## Homo sapiens DLGAP5 Disks large-associated protein 5 [Q15398] (entries 1 to 202 of 606)

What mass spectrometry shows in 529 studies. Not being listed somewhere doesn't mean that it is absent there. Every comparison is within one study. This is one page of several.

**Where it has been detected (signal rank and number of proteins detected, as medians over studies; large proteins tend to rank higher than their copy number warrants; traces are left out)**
- oocytes — no. 130 of 1900 (1 study)
- RC-K8 cells — no. 650 of 7800 (1 study)
- CHME3 cells — no. 490 of 3800 (1 study)
- LM2 cells — no. 700 of 7400 (1 study)
- embryoid bodies — no. 710 of 7200 (1 study)
- MDA-MB-231-LM2 cells — no. 680 of 5600 (1 study)
- germinal vesicle oocytes — no. 820 of 6000 (1 study)
- ovarian clear cell carcinoma cells — no. 950 of 6100 (1 study)
- KBM-7 cells — no. 1100 of 7500 (1 study)
- HaCaT cells (Homo sapiens with Human alphaherpesvirus 1) — no. 950 of 5800 (1 study)
- A549 cells (Homo sapiens with Simian adenovirus Y25 with Severe acute respiratory syndrome coronavirus 2) — no. 1000 of 6400 (1 study)
- 2-cell embryo — no. 1000 of 6100 (1 study)
- embryonic stem cells — no. 1200 of 7200 (5 studies, 660 to 2700)
- SNU-C5 cells (Homo sapiens with Escherichia coli) — no. 1400 of 9100 (1 study)
- SNU-C5 cells — no. 1300 of 8000 (1 study)
- stem cell-derived cerebral organoids — no. 1100 of 5600 (1 study)
- K029A cells — no. 1200 of 6600 (1 study)
- 1BR3-hTERT cells — no. 1300 of 7400 (1 study)
- OCI-Ly1 cells — no. 1500 of 7900 (1 study)
- QBI-293 cells — no. 1400 of 7000 (1 study)
- NALM-6 cells — no. 1500 of 8100 (1 study)
- SW1990 cells — no. 1400 of 7000 (1 study)
- HLE-B3 cells — no. 1200 of 4600 (1 study)
- fibroblasts (Homo sapiens with Murine respirovirus) — no. 1500 of 7300 (1 study)
- BeWo b30 cells — no. 1100 of 4000 (1 study)
- NCI-H660 cells — no. 1800 of 9500 (1 study)
- Hs 578T cells — no. 1400 of 5500 (1 study)
- trophectoderm-like cells — no. 1700 of 8600 (1 study)
- 1321N1 cells — no. 2000 of 11000 (1 study)
- osteosarcoma cells — no. 1600 of 7100 (1 study)
- LX-2 cells — no. 1600 of 7300 (2 studies, 1500 to 1700)
- MFM223 and MDA-MB-231 cells — no. 1600 of 6900 (1 study)
- luminal progenitor cells — no. 1500 of 5800 (1 study)
- HUVEC-CS cells — no. 1500 of 5900 (1 study)
- ABC-1 cells — no. 1100 of 3300 (1 study)
- NCI-H23 cells — no. 1500 of 5400 (2 studies, 1200 to 1700)
- OVCAR-8 cells — no. 1600 of 6300 (2 studies, 820 to 2400)
- T-ALL cells — no. 1700 of 7500 (1 study)
- foreskin fibroblasts — no. 1700 of 7200 (1 study)
- cancer cell lines — no. 1700 of 6900 (2 studies, 1100 to 2300)
- U2OS cells — no. 1600 of 6400 (15 studies, middle half 1500 to 2200)
- MEL202 R625G-DEG cells — no. 1800 of 7900 (1 study)
- mesenchymal stem cells — no. 1700 of 6300 (1 study)
- MDA-MB-231 cells — no. 1600 of 5600 (25 studies, middle half 1100 to 2300)
- HAP1 cells — no. 1800 of 7100 (9 studies, middle half 1000 to 2200)
- NCI-H929 cells — no. 2000 of 8500 (1 study)
- iPSC-derived cardiomyocyte differentiation culture — no. 1400 of 4400 (1 study)
- induced pluripotent stem cells — no. 1900 of 7500 (16 studies, middle half 1200 to 2200)
- BT-549 cells — no. 1900 of 7000 (3 studies, 1100 to 2100)
- HFFF-TERT fibroblasts (Homo sapiens with Vaccinia virus) — no. 1900 of 6900 (2 studies, 1600 to 2200)
- NIH:OVCAR-3 cells — no. 1600 of 4900 (1 study)
- metastatic pancreatic ductal adenocarcinoma tumor — no. 1900 of 7000 (1 study)
- COR-L24 cells — no. 2100 of 8500 (1 study)
- testis — no. 1800 of 5700 (1 study)
- PC-3 cells — no. 2000 of 6600 (6 studies, 1400 to 2600)
- cultured breast cell line — no. 2000 of 6900 (1 study)
- UM-UC-3 cells — no. 1800 of 5200 (1 study)
- JJN-3 cells — no. 2300 of 8400 (1 study)
- fibroblasts — no. 2100 of 7500 (2 studies, 1500 to 2800)
- HFFF-TERT fibroblasts — no. 2100 of 6900 (2 studies, 1700 to 2400)
- A1847 cells — no. 1700 of 4400 (1 study)
- giant cell tumor of bone cells — no. 2100 of 7000 (1 study)
- MOLT-4 cells — no. 1900 of 5600 (2 studies, 1500 to 2300)
- BJ-5ta cells — no. 2100 of 6400 (1 study)
- H9 embryonic stem cells — no. 1700 of 4600 (1 study)
- HaCaT cells — no. 2400 of 8400 (3 studies, 1000 to 4200)
- SaOS-2 cells — no. 2200 of 7000 (1 study)
- A549-ACE2 cells — no. 2000 of 5700 (2 studies, 1800 to 2200)
- skeletal muscle fibers — no. 1500 of 3200 (1 study)
- KM12 cells — no. 1700 of 4300 (1 study)
- HL-60 cells — no. 2000 of 5600 (2 studies, 1900 to 2100)
- MM6 cells — no. 2100 of 5900 (1 study)
- iPS cells — no. 1600 of 3400 (5 studies, 910 to 1800)
- GSC456 glioblastoma stem cells — no. 2300 of 7000 (1 study)
- U937 cells — no. 2000 of 5400 (6 studies, 760 to 3600)
- BE(2)-C cells — no. 2300 of 7400 (1 study)
- NT2-D1 cells — no. 1900 of 4800 (1 study)
- OVCAR-3 cells — no. 2600 of 8700 (2 studies, 2000 to 3100)
- carotid atherosclerotic plaque — no. 1800 of 4400 (1 study)
- ChiPS4 cells — no. 1700 of 3900 (1 study)
- EA.hy926 cells — no. 2400 of 7900 (2 studies, 2200 to 2700)
- bone marrow mesenchymal stem cells — no. 2400 of 7100 (1 study)
- CHLA-266 cells — no. 1500 of 2700 (1 study)
- T47D cells — no. 2200 of 5700 (4 studies, 1700 to 3600)
- renal proximal tubular epithelial cells (Homo sapiens with BK polyomavirus) — no. 2500 of 7500 (1 study)
- DU145 cells — no. 2300 of 6200 (2 studies, 1800 to 2800)
- MDA-MB-468 cells — no. 2400 of 6700 (3 studies, 1400 to 3200)
- SK-BR-3 cells — no. 2200 of 5600 (1 study)
- Jurkat cells — no. 2400 of 6700 (12 studies, middle half 2200 to 3100)
- MCF7 and T47D cells — no. 2500 of 7400 (1 study)
- glioma stem cells — no. 2700 of 8500 (2 studies, 2400 to 3000)
- SKOV3-IP1 cells — no. 2300 of 6300 (1 study)
- neural progenitor cells — no. 2600 of 7500 (2 studies, 2200 to 2900)
- 293T cells (Homo sapiens with Severe acute respiratory syndrome coronavirus 2) — no. 2600 of 7600 (1 study)
- iPSC-derived neurons — no. 2400 of 6300 (2 studies, 870 to 3900)
- Panc 10.05 cells — no. 2200 of 5500 (1 study)
- K562 cells — no. 2300 of 6200 (19 studies, middle half 1500 to 2800)
- Hep3B2.1-7 cells — no. 2400 of 6600 (1 study)
- HEK293T cells — no. 2300 of 5800 (33 studies, middle half 1800 to 3100)
- urothelial cells — no. 2600 of 7500 (1 study)
- NCI-H2030 cells — no. 2300 of 5600 (2 studies, 2000 to 2500)
- 293T cells — no. 2600 of 7600 (1 study)
- H1299 cells — no. 2600 of 7300 (3 studies, 1700 to 3800)
- BLM cells — no. 2700 of 7700 (1 study)
- renal proximal tubular epithelial cells — no. 2600 of 7500 (1 study)
- A549-ACE2 cells (Homo sapiens with Severe acute respiratory syndrome coronavirus 2) — no. 2300 of 5700 (2 studies, 2200 to 2500)
- RPTEC/TERT1 cells — no. 1900 of 4000 (1 study)
- Caco-2 cells — no. 2500 of 6800 (3 studies, 2300 to 4300)
- osteoblasts — no. 2600 of 7100 (1 study)
- urothelial cells (Homo sapiens with BK polyomavirus) — no. 2700 of 7500 (1 study)
- OCI cells — no. 1700 of 2900 (1 study)
- SNU-423 cells — no. 2500 of 6600 (1 study)
- ERα-CALUX cells — no. 2100 of 4700 (1 study)
- MAST109 cells — no. 2900 of 8700 (1 study)
- T2 cells — no. 2100 of 4700 (1 study)
- aortic smooth muscle cells — no. 2300 of 5300 (1 study)
- UT-7 cells — no. 2400 of 5900 (1 study)
- U-87 MG cells — no. 2800 of 7900 (2 studies, 2500 to 3100)
- MIA PaCa-2 cells — no. 2500 of 6100 (7 studies, 630 to 2800)
- hESC-derived organoids — no. 2700 of 7200 (1 study)
- OV81.2 cells — no. 2700 of 7200 (1 study)
- LNCaP AI cells — no. 2600 of 6700 (1 study)
- SEM cells — no. 2900 of 8100 (1 study)
- MD55A3 cells — no. 2800 of 7700 (1 study)
- HPAC cells — no. 2500 of 6100 (1 study)
- SD-1 cells — no. 2400 of 5700 (1 study)
- SK-N-BE(2) cells (Homo sapiens with Human alphaherpesvirus 3) — no. 2400 of 5600 (1 study)
- HFFF2 cells (Homo sapiens with Human betaherpesvirus 5) — no. 2700 of 6800 (1 study)
- SQ20B cells — no. 1800 of 3200 (1 study)
- EGI-1 cells — no. 2500 of 5800 (1 study)
- Flp-In T-REx 293 cells — no. 3000 of 8300 (1 study)
- SW480 cells — no. 2800 of 7400 (6 studies, 2100 to 4000)
- HCT116 cells — no. 2700 of 6700 (17 studies, middle half 2200 to 3000)
- PC-3 and PC-3M cells — no. 1700 of 2600 (1 study)
- LPS141 cells — no. 2700 of 6600 (1 study)
- Mast97 cells — no. 3100 of 8700 (1 study)
- KG-1a cells — no. 2600 of 6000 (1 study)
- DAOY cells — no. 2600 of 5900 (2 studies, 1700 to 3500)
- HEL92.1.7 cells — no. 2600 of 5800 (1 study)
- prostate cancer cells — no. 2800 of 7100 (3 studies, 660 to 4200)
- HEK293 cells — no. 2800 of 7100 (31 studies, middle half 2400 to 3600)
- BT-20 cells — no. 2600 of 6000 (2 studies, 2500 to 2800)
- SUM159PT cells — no. 2600 of 6000 (4 studies, 1800 to 3600)
- Patu-T cells — no. 1800 of 2800 (1 study)
- SK-MEL-28 cells — no. 3600 of 11000 (1 study)
- HT-29 cells — no. 3100 of 8300 (4 studies, 1000 to 5700)
- Kasumi-1 cells — no. 2200 of 4200 (3 studies, 1400 to 4000)
- neural stem cells — no. 3200 of 8400 (2 studies, 2500 to 3800)
- HT-1080 cells — no. 3200 of 8500 (2 studies, 3100 to 3200)
- Ishikawa cells — no. 2800 of 6800 (1 study)
- HMC3 cells — no. 3100 of 8100 (2 studies)
- SET-2 cells — no. 2700 of 5900 (1 study)
- HEK293 Flp-In cells — no. 3200 of 8400 (1 study)
- GAMG cells — no. 2900 of 7000 (2 studies, 2600 to 3200)
- LNCaP cells — no. 2900 of 6600 (3 studies, 2100 to 4400)
- MO3.13 cells — no. 2000 of 3200 (1 study)
- Mono-Mac-6 cells — no. 2800 of 6000 (1 study)
- glioblastoma cells — no. 3300 of 8700 (2 studies, 1300 to 5400)
- GP2d cells — no. 2800 of 6200 (1 study)
- AC16 cells — no. 2900 of 6500 (2 studies, 2400 to 3300)
- OCI-AML3 cells — no. 2400 of 4500 (2 studies, 1500 to 3300)
- NCI-H1975 cells — no. 3200 of 7900 (1 study)
- Huh7 cells (Homo sapiens with Severe acute respiratory syndrome coronavirus 2) — no. 3100 of 7600 (1 study)
- Panc-1 cells — no. 2900 of 6600 (5 studies, 2400 to 3600)
- SCC61 cells — no. 2100 of 3300 (1 study)
- MRC-5 cells — no. 2500 of 4700 (2 studies, 1600 to 3300)
- SH-SY5Y cells — no. 3300 of 8600 (8 studies, middle half 2800 to 3600)
- TIG-3 cells — no. 3000 of 6700 (1 study)
- LS180 cells — no. 3800 of 11000 (1 study)
- H441 cells — no. 3200 of 7700 (2 studies, 2400 to 4000)
- SK-OV-3 cells — no. 2300 of 3900 (1 study)
- RKO cells — no. 3100 of 7000 (5 studies, 210 to 3600)
- A375 cells — no. 3000 of 6800 (5 studies, 1800 to 3500)
- LS1034 cells — no. 3300 of 7900 (1 study)
- brain endothelial cells — no. 3400 of 8500 (1 study)
- JSQ-3 cells — no. 2100 of 3300 (1 study)
- A549 cells — no. 3100 of 7100 (18 studies, middle half 2600 to 3500)
- pluripotent stem cells — no. 2800 of 5600 (1 study)
- soleus muscle — no. 2800 of 5800 (1 study)
- skin fibroblasts — no. 2300 of 3800 (1 study)
- HCCLM3 cells — no. 2900 of 5800 (1 study)
- Flp-In 293 cells — no. 3300 of 7700 (1 study)
- bladder cancer cell lines — no. 2600 of 4900 (1 study)
- MCF-7 cells — no. 3200 of 7000 (14 studies, middle half 2900 to 4400)
- A2780 cells — no. 3200 of 7300 (3 studies, 3100 to 5000)
- naive pluripotent stem cells — no. 2500 of 4300 (1 study)
- D283 Med cells — no. 3700 of 9600 (1 study)
- JHOC-5 cells — no. 3200 of 6900 (2 studies, 2600 to 3800)
- HEL cells — no. 2800 of 5500 (1 study)
- AC16 cells (Homo sapiens with Severe acute respiratory syndrome coronavirus 2) — no. 2500 of 4400 (1 study)
- T cells — no. 2600 of 4400 (1 study)
- BT-474 cells — no. 2900 of 5600 (3 studies, 2500 to 4500)
- RS4;11 cells — no. 2900 of 5800 (1 study)
- OECM-1 cells — no. 3200 of 6700 (1 study)
- NCI-H1568 cells — no. 3300 of 7200 (1 study)
- cancer-associated fibroblasts — no. 3200 of 6700 (2 studies, 2400 to 4000)
- Ewing sarcoma cells — no. 3300 of 7300 (1 study)
- hTERT RPE-1 cells — no. 3300 of 7100 (3 studies, 2600 to 3400)
- A673 cells — no. 3000 of 5900 (2 studies, 2200 to 3800)
- Ramos cells — no. 3200 of 6600 (3 studies, 2000 to 3400)
- lymphoma cell lines — no. 3800 of 9100 (1 study)
- SCaBER cells — no. 2900 of 5400 (1 study)